# Early embryos versus adult testes in Wolbachia wAlbB-associated Aedes aegypti (rows 1–313 of 941)

This page compares two materials rather than a treatment and a control. One is Aedes aegypti embryos collected within 20 minutes of laying, from crosses showing cytoplasmic incompatibility. The other is testes from adult males of a line carrying the Wolbachia strain wAlbB.

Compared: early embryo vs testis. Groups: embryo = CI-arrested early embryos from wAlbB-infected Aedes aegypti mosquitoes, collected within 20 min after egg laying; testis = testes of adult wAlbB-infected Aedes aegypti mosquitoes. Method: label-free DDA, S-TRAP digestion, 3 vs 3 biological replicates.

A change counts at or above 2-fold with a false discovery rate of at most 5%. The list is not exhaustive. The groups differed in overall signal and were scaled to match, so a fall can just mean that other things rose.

Of 2634 proteins compared, 157 were higher and 784 lower in “embryo” than in “testis”.

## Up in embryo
  VGA1, Vitellogenin-A1  2300x, q=3e-05
  5573342, Uncharacterized protein  2200x, q=3e-05
  5567014, Alpha-mannosidase  76x, q=0.0009
  23687599, Uncharacterized protein  48x, q=0.001
  5563940, Aromatic-L-amino-acid decarboxylase  43x, q=0.0003
  CPB1, Carboxypeptidase B1  34x, q=0.0007
  5572559, Uncharacterized protein  24x, q=0.0008
  5575366, Tyrosinase copper-binding domain-containing protein  23x, q=0.01
  5579417, Transferrin  23x, q=0.001
  5569122, Ferritin  23x, q=0.002
  5577048, Importin subunit alpha  19x, q=0.004
  5576119, DNA replication licensing factor MCM5  17x, q=0.002
  5571230, Serine/threonine-protein phosphatase  17x, q=0.003
  5567695, Superoxide dismutase  16x, q=0.006
  5576483, 4a-hydroxytetrahydrobiopterin dehydratase  16x, q=0.002
  5567009, Alpha-mannosidase  14x, q=0.003
  5575654, Fumarylacetoacetase  14x, q=0.01
  5568694, Uncharacterized protein  13x, q=0.001
  110678193, Uncharacterized protein  12x, q=0.01
  5577046, Uncharacterized protein  12x, q=0.01
  5577380, Luciferin 4-monooxygenase  9.1x, q=0.02
  5576268, Uncharacterized protein  8.8x, q=0.0002
  5580252, DNA replication licensing factor MCM6  8.4x, q=0.003
  5573132, Uncharacterized protein  8.2x, q=0.0008
  5568296, Ubiquitin-conjugating enzyme E2 C  7.2x, q=0.02
  5575111, Carboxypeptidase Q  7.1x, q=0.02
  5572148, Lipocalin/cytosolic fatty-acid binding domain-containing protein  7x, q=0.02
  5567592, Histone acetyltransferase type B catalytic subunit  6.9x, q=0.002
  5563946, Replication factor A protein 2  6.8x, q=0.009
  5564797, Uncharacterized protein  6.7x, q=0.003
  5571920, C2H2-type domain-containing protein  6.6x, q=0.01
  FERH, Ferritin heavy chain  6.5x, q=0.002
  5580325, Serine/threonine-protein phosphatase  6.3x, q=0.009
  5569016, Mesencephalic astrocyte-derived neurotrophic factor homolog  6x, q=0.04
  5571409, Thioredoxin domain-containing protein  5.9x, q=0.01
  A0A6E8PLD3, Dehydrogenase  5.8x, q=0.04
  110674007, Uncharacterized protein  5.8x, q=0.04
  5570230, Ketoreductase domain-containing protein  5.7x, q=0.006
  5568916, Puromycin-sensitive aminopeptidase  5.6x, q=0.002
  5575764, Serpin domain-containing protein  5.6x, q=0.007
  5574782, FACT complex subunit SSRP1  5.3x, q=0.01
  5564976, Glyoxylate/hydroxypyruvate reductase  5.2x, q=0.005
  5571293, Glycerol-3-phosphate dehydrogenase  4.8x, q=0.0005
  5568403, Uncharacterized protein  4.8x, q=0.002
  AAEL012172, S-methyl-5'-thioadenosine phosphorylase  4.7x, q=0.005
  5569124, Ferritin  4.7x, q=0.003
  5572005, Dihydroorotase  4.5x, q=0.004
  5567153, Uncharacterized protein  4.4x, q=0.03
  5568428, Dihydropteridine reductase  4.3x, q=0.005
  5572564, Histone-binding protein RBBP4 N-terminal domain-containing protein  4.3x, q=0.005
  5568940, Farnesoic acid O-methyl transferase domain-containing protein  4.1x, q=0.005
  5571265, Peptidase M20 dimerisation domain-containing protein  4x, q=0.002
  5568413, Uncharacterized protein  4x, q=0.05
  5567851, Domon domain of stromal cell-derived receptor 2  4x, q=0.04
  5570686, RNA helicase  3.9x, q=0.001
  5572666, Sepiapterin reductase  3.9x, q=0.009
  5579259, C-factor  3.7x, q=0.02
  ProPO1, Prophenoloxidase  3.7x, q=0.03
  5576737, Cytosol aminopeptidase domain-containing protein  3.7x, q=0.0007
  5568355, glutathione transferase  3.7x, q=0.0008
  5567942, Uncharacterized protein  3.6x, q=0.001
  5578759, Leukotriene A(4) hydrolase  3.6x, q=0.007
  5568669, DNA replication licensing factor MCM2  3.5x, q=0.05
  5564130, NADP-dependent oxidoreductase domain-containing protein  3.5x, q=0.008
  5575417, DNA replication licensing factor MCM3  3.4x, q=0.02
  TPx, thioredoxin-dependent peroxiredoxin  3.3x, q=0.001
  5576348, Saccharopine dehydrogenase NADP binding domain-containing protein  3.2x, q=0.004
  5577568, Peptidyl-prolyl cis-trans isomerase  3.2x, q=0.004
  5568453, Uncharacterized protein  3.2x, q=0.01
  110680375, Aminopeptidase N-like N-terminal domain-containing protein  3.1x, q=0.03
  110680487, K Homology domain-containing protein  3.1x, q=0.03
  23687404, Glyceraldehyde-3-phosphate dehydrogenase  3x, q=0.001
  5571557, Prolyl endopeptidase  3x, q=0.001
  5580073, Ferritin  3x, q=0.01
  5580166, Triosephosphate isomerase  3x, q=0.002
  5565604, Strictosidine synthase conserved region domain-containing protein  2.8x, q=0.03
  5571172, Uncharacterized protein  2.8x, q=0.002
  5571930, Transaldolase  2.8x, q=0.004
  5576838, Replication protein A subunit  2.7x, q=0.03
  5570429, Thioredoxin domain-containing protein  2.7x, q=0.01
  PCNA, Proliferating cell nuclear antigen  2.7x, q=0.02
  5569520, Malate dehydrogenase  2.6x, q=0.005
  5566172, Uncharacterized protein  2.6x, q=0.01
  5564768, transketolase  2.5x, q=0.005
  5576571, Deoxyuridine 5'-triphosphate nucleotidohydrolase  2.5x, q=0.02
  5571763, GTP-binding nuclear protein  2.5x, q=0.01
  5572968, Small ribosomal subunit protein uS5  2.5x, q=0.03
  5577561, Uncharacterized protein  2.5x, q=0.007

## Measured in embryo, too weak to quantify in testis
  5567518, Uncharacterized protein  3/3 replicates
  5567551, Vitellogenin C  3/3 replicates
  5577714, Uncharacterized protein  3/3 replicates
  VCP, Vitellogenic carboxypeptidase  3/3 replicates
  5568117, Carboxypeptidase  3/3 replicates
  23687871, Angiotensin-converting enzyme  3/3 replicates
  110676568, Uncharacterized protein  3/3 replicates
  110680777, Putative serine protease  3/3 replicates
  5569465, Uncharacterized protein  3/3 replicates
  5571390, Uncharacterized protein  3/3 replicates
  5580008, Peptidase C1A papain C-terminal domain-containing protein  3/3 replicates
  5579064, Uncharacterized protein  3/3 replicates
  5568749, 4-nitrophenylphosphatase  3/3 replicates
  5568116, Uncharacterized protein  3/3 replicates
  5570170, Uncharacterized protein  3/3 replicates
  5575967, Aminopeptidase  3/3 replicates
  5564238, Tubulin alpha chain  3/3 replicates
  5568414, Protein yellow  3/3 replicates
  5575082, ribose-5-phosphate isomerase  3/3 replicates
  110674428, Uncharacterized protein  3/3 replicates
  23687449, phenylalanine 4-monooxygenase  3/3 replicates
  5578018, Uncharacterized protein  3/3 replicates
  5574112, GTP cyclohydrolase 1  3/3 replicates
  5567850, DNA replication licensing factor MCM7  3/3 replicates
  23687391, Peptidase S1 domain-containing protein  3/3 replicates
  23687518, Tyrosine 3-monooxygenase  3/3 replicates
  110681048, phenylalanine 4-monooxygenase  3/3 replicates
  5577808, Dephospho-CoA kinase domain-containing protein  3/3 replicates
  5567181, EB domain-containing protein  3/3 replicates
  5570480, Uncharacterized protein  3/3 replicates
  5564679, Uncharacterized protein  3/3 replicates
  5572374, Uncharacterized protein  3/3 replicates
  5575114, AAA+ ATPase domain-containing protein  3/3 replicates
  5572732, Uncharacterized protein  3/3 replicates
  5564694, Uncharacterized protein  3/3 replicates
  5567939, Uncharacterized protein  3/3 replicates
  5571587, MoaB/Mog domain-containing protein  3/3 replicates
  110677835, FAM20 C-terminal domain-containing protein  3/3 replicates
  5576095, FAM20 C-terminal domain-containing protein  3/3 replicates
  5578955, Serpin domain-containing protein  3/3 replicates
  5573466, Ribulose-phosphate 3-epimerase  3/3 replicates
  5578812, Uncharacterized protein  3/3 replicates
  5565989, Prostaglandin reductase 1  3/3 replicates
  5575445, Uncharacterized protein  3/3 replicates
  5567023, Rhodanese domain-containing protein  3/3 replicates
  5576204, Uncharacterized protein  3/3 replicates
  5564684, Uncharacterized protein  3/3 replicates
  pxt, Chorion peroxidase  3/3 replicates

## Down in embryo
  5578794, Uncharacterized protein  37x, q=0.0006
  5572167, Calponin-homology (CH) domain-containing protein  33x, q=0.006
  5568365, Malic enzyme  33x, q=0.0007
  5574403, Sorbitol dehydrogenase  30x, q=0.0008
  5579176, Nucleoprotein TPR  30x, q=0.0008
  110673996, Regulator of chromosome condensation  24x, q=0.003
  5573696, Trehalose 6-phosphate phosphatase  23x, q=0.003
  5572106, Tripeptidyl-peptidase 2  23x, q=0.004
  5572547, alanine transaminase  23x, q=0.002
  5570070, Uncharacterized protein  23x, q=0.001
  5574420, Succinyl-CoA:3-ketoacid-coenzyme A transferase  22x, q=0.003
  5576043, Peptidase M16C associated domain-containing protein  22x, q=0.009
  5564744, Uncharacterized protein  21x, q=0.003
  5568986, Alpha-actinin, sarcomeric  18x, q=0.004
  5579467, Histone H2A  18x, q=0.005
  110680522, RRM domain-containing protein  18x, q=0.001
  5580262, DNA topoisomerase 2  18x, q=0.02
  5564865, Fast myosin heavy chain hciii  18x, q=0.004
  5567111, Uncharacterized protein  17x, q=0.004
  pont, RuvB-like helicase 1  16x, q=0.005
  5564400, Kinesin-like protein  15x, q=0.006
  5578864, Putative translation initiation inhibitor UK114/IBM1  15x, q=0.03
  5569339, Choline/carnitine acyltransferase domain-containing protein  15x, q=0.005
  5569371, Leucine-rich PPR motif-containing protein, mitochondrial  14x, q=0.003
  5563687, FHA domain-containing protein  14x, q=0.003
  5579109, Dynamin-like 120 kDa protein, mitochondrial  14x, q=0.01
  5575980, Uncharacterized protein  14x, q=0.03
  110680989, Histone H2A  13x, q=0.007
  110679791, Histone H2A  13x, q=0.007
  110678260, Histone H2A  13x, q=0.007
  5578782, Histone H2A  13x, q=0.007
  110681408, Histone H2A  13x, q=0.007
  5578787, Histone H2A  13x, q=0.007
  5578686, Small glutamine-rich tetratricopeptide repeat (TPR)-containing protein  13x, q=0.004
  110680946, Histone H2A  13x, q=0.007
  5571186, Cytochrome c oxidase subunit  13x, q=0.02
  5569515, Ubiquitin thioesterase  12x, q=0.006
  5573443, peptidylprolyl isomerase  12x, q=0.01
  5575412, Poly [ADP-ribose] polymerase  12x, q=0.005
  5569499, DNA polymerase alpha subunit B  12x, q=0.006
  5568089, Uncharacterized protein  12x, q=0.02
  5575103, Importin subunit alpha  12x, q=0.006
  5571419, dynamin GTPase  12x, q=0.03
  5569219, Protein transport protein SEC23  11x, q=0.01
  5574713, Choline/carnitine acyltransferase domain-containing protein  11x, q=0.03
  KAT, Kynurenine aminotransferase  11x, q=0.006
  5567399, Nuclear protein localization protein 4 homolog  11x, q=0.007
  110679365, Eukaryotic translation initiation factor 4 gamma 3  10x, q=0.02
  5565440, Uncharacterized protein  10x, q=0.009
  5564231, Microtubule-associated protein  9.9x, q=0.01
  5569147, Uncharacterized protein  9.9x, q=0.009
  5577071, Clathrin coat associated protein ap-50  9.9x, q=0.008
  5578443, Mitochondrial proton/calcium exchanger protein  9.9x, q=0.009
  5570891, Fasciclin  9.6x, q=0.02
  5563717, acid phosphatase  9.5x, q=0.01
  5568366, Malic enzyme  9.4x, q=0.01
  5568190, Ribosome maturation protein SBDS  9.2x, q=0.01
  5573374, glutamate dehydrogenase  9.2x, q=0.004
  110680700, Histone H2A  9.1x, q=0.01
  5572929, Uncharacterized protein  9x, q=0.01
  23687432, A kinase anchor protein  8.9x, q=0.03
  5570786, Metalloprotease m41 ftsh  8.8x, q=0.04
  GDH, glutamate dehydrogenase  8.8x, q=0.004
  5577490, Uncharacterized protein  8.4x, q=0.009
  5571126, Protein transport protein Sec31A  8.2x, q=0.01
  5573522, Uncharacterized protein  8.1x, q=0.01
  5568202, Uncharacterized protein  8x, q=0.03
  5578608, Uncharacterized protein  7.9x, q=0.01
  5577214, Coatomer subunit alpha  7.8x, q=0.03
  5572994, Uncharacterized protein  7.6x, q=0.04
  5578986, ER membrane protein complex subunit 1  7.6x, q=0.02
  5573059, Uncharacterized protein  7.6x, q=0.02
  5572730, MICOS complex subunit MIC60  7.5x, q=0.0009
  5566474, Uncharacterized protein  7.2x, q=0.02
  23687839, CCHC-type zinc finger nucleic acid binding protein  7.1x, q=0.04
  5577930, NADPH--hemoprotein reductase  7.1x, q=0.02
  5565718, K Homology domain-containing protein  7x, q=0.004
  5567422, Uncharacterized protein  7x, q=0.009
  5572093, Glucose-6-phosphate 1-dehydrogenase  7x, q=0.02
  5565892, Reticulon-like protein  7x, q=0.02
  5566074, Uncharacterized protein  6.8x, q=0.004
  5564640, Uncharacterized protein  6.6x, q=0.02
  5576349, phenylalanine--tRNA ligase  6.6x, q=0.02
  5566309, Pyruvate dehydrogenase E1 component subunit alpha  6.4x, q=0.009
  5576121, dolichyl-diphosphooligosaccharide--protein glycotransferase  6.4x, q=0.04
  5578538, NADH dehydrogenase [ubiquinone] iron-sulfur protein 4, mitochondrial  6.4x, q=0.03
  5573352, Ankyrin repeat protein  6.3x, q=0.02
  5568808, Dynein axonemal assembly factor 1 homolog  6.2x, q=0.03

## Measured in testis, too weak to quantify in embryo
  5566099, Uncharacterized protein  3/3 replicates
  5568814, Fatty acid synthase  3/3 replicates
  5566990, Myosin heavy chain  3/3 replicates
  5568426, Delta-1-pyrroline-5-carboxylate synthase  3/3 replicates
  5565266, RRM domain-containing protein  3/3 replicates
  5565428, Uncharacterized protein  3/3 replicates
  myo-sex, Myosin heavy chain  3/3 replicates
  5567374, arginine kinase  3/3 replicates
  5571832, Uncharacterized protein  3/3 replicates
  5565155, Uncharacterized protein  3/3 replicates
  5579853, Spectrin beta chain  3/3 replicates
  110680504, RRM domain-containing protein  3/3 replicates
  5575043, Uncharacterized protein  3/3 replicates
  5568948, AAA+ ATPase domain-containing protein  3/3 replicates
  5567854, Uncharacterized protein  3/3 replicates
  5578916, Glutamate dehydrogenase  3/3 replicates
  5577392, Dynein beta chain, ciliary  3/3 replicates
  5571044, Laminin A chain  3/3 replicates
  5572409, Uncharacterized protein  3/3 replicates
  5568007, Uncharacterized protein  3/3 replicates
  5577323, Uncharacterized protein  3/3 replicates
  5566800, ethanolamine-phosphate cytidylyltransferase  3/3 replicates
  5580250, Uncharacterized protein  3/3 replicates
  5567647, Uncharacterized protein  3/3 replicates
  5573854, DNA-(apurinic or apyrimidinic site) endonuclease  3/3 replicates
  5580194, Uncharacterized protein  3/3 replicates
  5568625, Cysteinylglycine-S-conjugate dipeptidase  3/3 replicates
  5570819, CD109 antigen  3/3 replicates
  5564509, ATP-citrate synthase  3/3 replicates
  110676038, Uncharacterized protein  3/3 replicates
  5569740, FERM domain-containing protein  3/3 replicates
  5574040, Uncharacterized protein  3/3 replicates
  23687536, RRM domain-containing protein  3/3 replicates
  5576362, RRM domain-containing protein  3/3 replicates
  5564415, Glycine cleavage system P protein  3/3 replicates
  5563787, Uncharacterized protein  3/3 replicates
  5563554, AAA+ ATPase domain-containing protein  3/3 replicates
  A0A903VWH7, Uncharacterized protein  3/3 replicates
  5576001, RRM domain-containing protein  3/3 replicates
  5566123, Uncharacterized protein  3/3 replicates
  5573124, Peptidase M14 carboxypeptidase A domain-containing protein  3/3 replicates
  5577947, Proline dehydrogenase  3/3 replicates
  110678344, Myosin heavy chain  3/3 replicates
  5578743, Uncharacterized protein  3/3 replicates
  110678659, Kazal-like domain-containing protein  3/3 replicates
  5572760, Sarcosine dehydrogenase, mitochondrial  3/3 replicates
  5565677, Uncharacterized protein  3/3 replicates
  5578090, Uncharacterized protein  3/3 replicates
  5567347, Uncharacterized protein  3/3 replicates
  110680505, Uncharacterized protein  3/3 replicates
  110677051, Uncharacterized protein  3/3 replicates
  5567414, C-1-tetrahydrofolate synthase, cytoplasmic  3/3 replicates
  5578745, Tumour suppressor p53-binding protein-1 Tudor domain-containing protein  3/3 replicates
  5570534, K Homology domain-containing protein  3/3 replicates
  110676505, Uncharacterized protein  3/3 replicates
  5569895, L-gulonate 3-dehydrogenase  3/3 replicates
  5576237, Microtubule-actin cross-linking factor 1  3/3 replicates
  5568557, Uncharacterized protein  3/3 replicates
  5574161, Myosin tail domain-containing protein  3/3 replicates
  5567576, Tubulin alpha chain  3/3 replicates
  5576555, proton-translocating NAD(P)(+) transhydrogenase  3/3 replicates
  110678873, Peptidase S1 domain-containing protein  3/3 replicates
  5573326, RNA helicase  3/3 replicates
  5574193, 1-Cys peroxiredoxin  3/3 replicates
  5571809, Nuclear migration protein nudC  3/3 replicates
  110678204, Uncharacterized protein  3/3 replicates
  110680710, H15 domain-containing protein  3/3 replicates
  110678225, Uncharacterized protein  3/3 replicates
  110677964, H15 domain-containing protein  3/3 replicates
  110674840, Uncharacterized protein  3/3 replicates
  5570746, Kinesin-like protein  3/3 replicates
  110675672, Uncharacterized protein  3/3 replicates
  5574376, PPM-type phosphatase domain-containing protein  3/3 replicates
  5575463, Uncharacterized protein  3/3 replicates
  5573264, Uncharacterized protein  3/3 replicates
  A0A903VWI7, Uncharacterized protein  3/3 replicates
  110680273, Nuclear migration protein nudC  3/3 replicates
  5568303, DUF4780 domain-containing protein  3/3 replicates
  110678936, Uncharacterized protein  3/3 replicates
  PLIN1, Lipid storage droplet protein 1  3/3 replicates
  5567287, Uncharacterized protein  3/3 replicates
  110677663, Uncharacterized protein  3/3 replicates
  5569680, Piwi-like protein 2  3/3 replicates
  5578748, RRM domain-containing protein  3/3 replicates
  5564249, Uncharacterized protein  3/3 replicates
  5568797, Uncharacterized protein  3/3 replicates
  110675885, Uncharacterized protein  3/3 replicates
  5574388, Class II aldolase/adducin N-terminal domain-containing protein  3/3 replicates
  5572546, EGF-like domain-containing protein  3/3 replicates

Yolk proteins such as vitellogenin-A1 and vitellogenin C, and maternally stored DNA replication licensing factors (MCM5, MCM6), are higher in the embryos. Histone H2A, DNA topoisomerase 2 and fatty acid synthase are higher in the testes, where many dividing, chromatin-rich germ cells are present. Sarcomeric alpha-actinin, fast myosin heavy chain and other myosins on the testis side likely come from muscle associated with the dissected testes.